Title: Staphylococcus aureus SAOUHSC_00437 – Uncharacterized protein

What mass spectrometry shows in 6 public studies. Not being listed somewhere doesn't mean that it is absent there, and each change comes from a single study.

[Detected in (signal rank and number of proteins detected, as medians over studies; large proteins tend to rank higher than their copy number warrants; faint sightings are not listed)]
cultured cells	#500 of 1600 (5 studies, 360 to 1100)

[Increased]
monensin-resistant mutant 1 vs susceptible parent strain [Staphylococcus aureus USA300 JE2 strains grown in Mueller-Hinton broth]: 1.8x (n=2)
monensin-resistant mutant 2 vs susceptible parent strain [Staphylococcus aureus USA300 JE2 strains grown in Mueller-Hinton broth]: 3.3x (n=2)
monensin-resistant mutant 3 vs susceptible parent strain [Staphylococcus aureus USA300 JE2 strains grown in Mueller-Hinton broth]: 1.8x (n=2)
monensin-resistant mutant 4 vs susceptible parent strain [Staphylococcus aureus USA300 JE2 strains grown in Mueller-Hinton broth]: 2x (n=2)